## Saccharomyces cerevisiae GCN20 (Protein GCN20)

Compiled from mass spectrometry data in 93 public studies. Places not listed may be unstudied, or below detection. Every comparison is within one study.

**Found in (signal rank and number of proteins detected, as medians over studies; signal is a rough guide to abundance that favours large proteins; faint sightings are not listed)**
- cultured cells	rank 640 of 3000 (82 studies, middle half 440 to 900)
- meiotic cells	rank 1200 of 2600 (1 study)
- colonies	rank 1300 of 2500 (1 study)

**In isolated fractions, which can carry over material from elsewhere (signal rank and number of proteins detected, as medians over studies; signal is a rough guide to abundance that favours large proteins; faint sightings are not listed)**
- cultured cells, crude membranes	rank 180 of 3500 (1 study)
- cultured cells, 78,000 g pellet	rank 360 of 2800 (1 study)
- cultured cells, chromatin	rank 530 of 4300 (2 studies, 490 to 560)
- cultured cells, carbonate-washed membranes	rank 490 of 2900 (1 study)
- cultured cells, 24,000 g pellet	rank 540 of 3400 (1 study)
- cultured cells, ER membranes, Rtn1 immunoisolation	rank 450 of 2300 (1 study)
- cultured cells, insoluble fraction	rank 540 of 3000 (2 studies, 340 to 750)
- cultured cells, nucleus	rank 590 of 3400 (1 study)
- cultured cells, ER membranes, Elo3 immunoisolation	rank 510 of 2100 (1 study)
- cultured cells, soluble fraction	rank 600 of 2700 (2 studies, 450 to 740)
- cultured cells, mitochondria	rank 650 of 3000 (1 study)
- cultured cells, cytosol	rank 650 of 2600 (1 study)
- cultured cells, 12,000 g pellet	rank 860 of 3600 (1 study)

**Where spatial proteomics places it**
- cytosol	yeast cells

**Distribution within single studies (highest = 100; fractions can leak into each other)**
- fractions of cultured cells: crude membranes 100, whole 98, ER membranes, Rtn1 immunoisolation 68, carbonate-washed membranes 54
- fractions of cultured cells: 100 kDa filter retentate 100, 50 kDa filter retentate 74, 30 kDa filter retentate 32
- fractions of cultured cells: 78,000 g pellet 100, 24,000 g pellet 74, cytosol 61, 12,000 g pellet 48, down to 3,000 g pellet 27

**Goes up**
- Saccharomyces cerevisiae anchor-away strain cells | 42 °C for 30 min vs 25 °C, Hsf1-depleted Msn2/4-deleted cells | 2-fold (n=3)
- Saccharomyces cerevisiae anchor-away strain cells | Hsf1 depletion with Msn2/Msn4 deletion vs control strain, at 42 °C for 30 min | 1.7-fold (n=3)
- mitochondria isolated from Saccharomyces cerevisiae YPH499 cells | 37 °C vs 23 °C in wild type | 3-fold (n=4)

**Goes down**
- soluble fraction of Saccharomyces cerevisiae cultures | 46 °C for 10 min vs 25 °C | 5.6-fold (n=3)
- soluble fraction of Saccharomyces cerevisiae cultures | 46 °C for 30 min vs 25 °C | 120-fold (n=3)

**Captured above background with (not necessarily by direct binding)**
- anti-FLAG pull-downs from Saccharomyces cerevisiae cells | Taf2-Flag pull-down vs untagged strain | 3.9-fold (n=3)
- GFP-trap pull-downs from Saccharomyces cerevisiae W303 cells | Mcm4-GFP pull-down vs untagged control, both untreated | 4.1-fold (n=4)
- GFP-trap pull-downs from Saccharomyces cerevisiae W303 cells | Mcm4-GFP pull-down vs untagged control, both with MMS | 4.4-fold (n=3)

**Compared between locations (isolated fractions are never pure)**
- high-speed sedimentation fractions of cross-linked lysate of Saccharomyces cerevisiae cells expressing Myc-tagged Tpk3 | pellet vs supernatant fraction, unstressed | 6.8-fold lower (n=3)

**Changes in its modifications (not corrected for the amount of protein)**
- S95 phosphorylation (P43535): Saccharomyces cerevisiae wild-type cells grown in synthetic dextrose complete medium | nitrogen starvation vs exponential growth, wild type | 11-fold higher (n=6)
- T91 phosphorylation (P43535): Saccharomyces cerevisiae wild-type cells grown in synthetic dextrose complete medium | nitrogen starvation vs exponential growth, wild type | 3.3-fold higher (n=6)
- T94 phosphorylation (P43535): Saccharomyces cerevisiae wild-type cells grown in synthetic dextrose complete medium | nitrogen starvation vs exponential growth, wild type | 8.6-fold higher (n=6)